N-(4-acetamidobutyl)-3-(4-hydroxy-3-methoxyphenyl)prop-2-enamide

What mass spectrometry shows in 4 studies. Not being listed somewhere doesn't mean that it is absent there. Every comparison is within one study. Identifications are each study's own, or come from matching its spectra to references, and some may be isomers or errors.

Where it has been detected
- mixed tissues (Sagittaria trifolia)  1 study
- herbarium specimen (Solanum cladotrichum)  1 study
- fruit core (Solanum lycopersicum)  1 study
- tuber skin (Solanum tuberosum with Colletotrichum coccodes)  1 study
- several tissues (Zea mays)  1 study